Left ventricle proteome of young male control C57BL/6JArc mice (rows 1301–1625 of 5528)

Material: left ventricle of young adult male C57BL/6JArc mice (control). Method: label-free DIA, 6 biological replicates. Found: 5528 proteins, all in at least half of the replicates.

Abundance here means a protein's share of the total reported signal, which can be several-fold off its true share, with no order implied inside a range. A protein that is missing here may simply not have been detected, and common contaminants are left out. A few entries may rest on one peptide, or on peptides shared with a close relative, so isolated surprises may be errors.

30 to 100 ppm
Abcb10
Abcb9
Abcd3
Acsl6
Actn1
Actn3
Actr1b
Adck1
Adprh
Afdn
Aimp1
Aimp2
Aldh1a1
Aldh1b1
Aldh9a1
Aoc3
Ap2a2
Ap2m1
Ap2s1
Apeh
Armc1
Arpc1a
Arpc5
As3mt
Atp6v1a
Bag6
Bcap31
Bckdk
Bgn
Blmh
Bpnt1
Cap1
Cast
Cbr2
Ccdc90b
Cd200
Cd300lg
Cdc37
Cdipt
Cdv3
Cebpzos
Cenpv
Cfh
Ckmt1
Clip1
Clpb
Clu
Cmpk2
Coa7
Coasy
Col1a2
Col4a1
Col4a3
Comtd1
Copa
Copb2
Cops3
Cops5
Cops6
Cops7a
Coq4
Cox15
Cpped1
Cpq
Cpt1a
Crk
Cryz
Cst3
Cttn
Cul5
Dad1
Dap3
Dcn
Dctn1
Dctn6
Ddah2
Ddx1
Denr
Dhrs1
Diablo
Dmac2l
Dnajb4
Dpep1
Dsc2
Dst
Dync1li2
Ecsit
Egln1
Eif2a
Eif2s1
Eif2s3x
Eif3a
Eif3b
Eif3c
Eif3d
Eif3e
Eif3f
Eif3g
Eif4e
Eif4g1
Elavl1
Epb41l2
Ephb6
Erp29
Farp2
Fbln5
Fbxo40
Fdx1
Fkbp2
Flad1
Flnb
Flot1
Flot2
Fmo1
Fxr1
Gadd45gip1
Galk1
Ganab
Gfer
Gfm2
Gimap4
Gls
Glul
Gmps
Gna11
Gpd2
Grb2
Grsf1
Gsk3b
Gsr
Gsta3
Gstt2
Guk1
Hars1
Hdhd2
Hdlbp
Hnrnpa1
Hnrnpf
Hras
Hrg
Hscb
Iars1
Ide
Isca1
Itgb6
Itih2
Kars1
Kif5a
Kif5b
Lactb2
Lancl1
Large1
Lbr
Lcp1
Limch1
Lmcd1
Lrrc59
Map2k4
Map3k5
Mapk1
Mapk14
Mapk3
Mapre3
Mat2a
Mcam
Mcur1
Mecp2
Memo1
Mix23
Mpv17
Mri1
Mrpl11
Mrpl13
Mrpl18
Mrpl2
Mrpl21
Mrpl28
Mrpl39
Mrpl4
Mrpl41
Mrpl46
Mrpl50
Mrps10
Mrps22
Mrps23
Mrps34
Msi2
Msrb3
Mtdh
Mterf2
Mtfr1l
Mtpn
Mypn
Naa15
Nadk2
Nagk
Napa
Nars1
Ndufaf7
Nedd4
Nit1
Nlrx1
Nme3
Nmt1
Nnt
Nono
Nt5c2
Nubpl
Nucb1
Nudc
Nudt19
Nudt3
Nudt8
Nup155
Ogn
Palmd
Pank4
Papln
Pcyt2
Pdap1
Pdpr
Pecam1
Pfdn2
Pfkfb2
Phospho1
Picalm
Plaa
Plp2
Pnkd
Pnp
Por
Ppm1k
Ppp2r5a
Ppp5c
Prelp
Prkaa2
Prpf19
Psma2
Psmc6
Psmd12
Psmd4
Ptcd3
Pts
Purb
Q8WUR0 – Protein C19orf12 homolog
Qars1
Qrsl1
Rab12
Rab33b
Rab3a
Rala
Ranbp1
Rars1
Rbbp9
Rhot2
Rida
Rpl21
Rpl29
Rpl37a
Rps28
Rps6ka3
Rtcb
S100a6
Sacm1l
Sars1
Sco2
Scrn2
Scrn3
Sec23a
Sec61b
Septin2
Septin7
Serpina6
Serpind1
Sgta
Sh3bgrl
Sin3a
Slc25a31
Slc30a9
Slc7a5
Snd1
Snx3
Spg7
Srsf2
Srsf5
Srsf7
Stk39
Stx7
Surf1
Syngr1
Synj2bp
Tardbp
Tax1bp3
Tbcb
Timm21
Timm29
Tiprl
Tkt
Tm9sf2
Tmem126b
Tmem177
Tmem223
Tmem70
Tmx2
Tns2
Tom1
Tomm40l
Tomm5
Tpd52l2
Tpp1
Tpp2
Trim54
Tsg101
Twf2
Uqcc2
Vars1
Vma21
Vps25
Vtn
Vwa5a
Washc4
Xxylt1
Yars2
Ylpm1
Zbtb41